== Tmsb15b1 (Thymosin beta), Mus musculus ==

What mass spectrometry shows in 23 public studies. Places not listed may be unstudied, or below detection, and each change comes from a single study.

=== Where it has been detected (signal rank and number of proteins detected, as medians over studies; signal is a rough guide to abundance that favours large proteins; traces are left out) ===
• morula | rank 760 of 3300 (1 study)
• neural progenitor cells | rank 1300 of 6300 (1 study)
• spleen T cells | rank 1500 of 3300 (1 study)
• large intestine | rank 2400 of 7300 (1 study)
• spinal cord stem cell cultures | rank 2600 of 7700 (1 study)
• cerebellum | rank 2000 of 4800 (2 studies, 530 to 3600)
• cortex | rank 2400 of 5400 (2 studies, 2400 to 2500)
• small intestine | rank 2400 of 5200 (1 study)
• lung fibroblasts | rank 3100 of 7100 (1 study)
• gonadal adipose tissue | rank 3300 of 6400 (1 study)
• cerebral cortex | rank 3500 of 7000 (3 studies, 3200 to 4800)
• peritoneal exudate cells | rank 2900 of 4700 (1 study)
• hippocampus | rank 3600 of 6800 (7 studies, 1900 to 5200)
• testis | rank 3400 of 5900 (1 study)
• subcutaneous white adipose tissue | rank 3600 of 6100 (1 study)
• stomach | rank 4000 of 7100 (1 study)
• brain | rank 4000 of 7100 (4 studies, 2800 to 6000)
• lung | rank 4700 of 8300 (2 studies, 3600 to 5900)
• femur | rank 4100 of 6200 (1 study)
• forearm bone | rank 4300 of 6400 (1 study)
• pelvis | rank 4200 of 6100 (1 study)
• spleen | rank 5300 of 8300 (1 study)

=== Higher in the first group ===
• mTOR inhibitor (48 h) vs untreated [mouse E14 embryonic stem cells]: 1.8-fold (n=3)
• 32 °C vs 37 °C, both in 350 mOsm/l medium [quiescent primary lung fibroblasts from mice, grown to confluence in culture]: 1.5-fold (n=2)

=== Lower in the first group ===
• CD3/CD28 stimulation for 48 h vs not stimulated, Foxk1 knockout [CD8+ T cells from wild-type mice]: quantified only in KO unstimulated (n=4)